Pseudomonas aeruginosa PA4336 DJ-1/PfpI domain-containing protein [Q9HW65]

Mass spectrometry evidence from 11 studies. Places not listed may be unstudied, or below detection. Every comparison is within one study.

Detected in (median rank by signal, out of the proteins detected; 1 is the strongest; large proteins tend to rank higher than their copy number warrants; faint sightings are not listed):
  cultured cells [no. 520 of 3300 (7 studies, 340 to 2000)]
  cultured cells (Pseudomonas aeruginosa with Pseudomonas phage WCHPA-P1) [no. 1800 of 3400 (1 study)]
  cultured cells (Pseudomonas aeruginosa with Pseudomonas phage phiKZ) [no. 2000 of 3300 (1 study)]
  intracellular in epithelial cells (Pseudomonas aeruginosa with Homo sapiens) [no. 2400 of 4200 (1 study)]

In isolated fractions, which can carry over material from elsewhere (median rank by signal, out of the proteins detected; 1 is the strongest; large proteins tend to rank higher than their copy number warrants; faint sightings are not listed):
  cultured cells, soluble fraction [no. 470 of 2200 (1 study)]
  cultured cells, extracellular vesicles [no. 550 of 1800 (1 study)]

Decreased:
  Pseudomonas aeruginosa clinical isolate LESB58 grown in cation-adjusted Mueller-Hinton broth; carbenicillin (4 h) vs untreated 4 h control: 1.9-fold (n=4)

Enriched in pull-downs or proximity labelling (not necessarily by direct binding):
  streptavidin enrichments of D3 probe-labelled proteins from Pseudomonas aeruginosa PAO1 cells; 100 µM D3 probe enrichment vs DMSO: 2.5-fold (n=4)